Title: Rattus norvegicus Blood group Rh(D) polypeptide (Rhd)

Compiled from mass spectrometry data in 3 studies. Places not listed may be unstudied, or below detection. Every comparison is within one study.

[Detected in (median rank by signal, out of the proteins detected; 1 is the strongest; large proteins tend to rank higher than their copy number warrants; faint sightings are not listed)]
• blood  rank 130 of 1400 (1 study)
• heart left ventricle  rank 2000 of 3300 (1 study)

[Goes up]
• 4 h after 13.5 min ischemia-reperfusion vs early time point, without preconditioning, in left ventricular myocardium of adult male Sprague-Dawley rats: 1.9x (n=8)
• 3 h after oleic acid vs before treatment, in lung tissue of rats: 1.9x (n=3)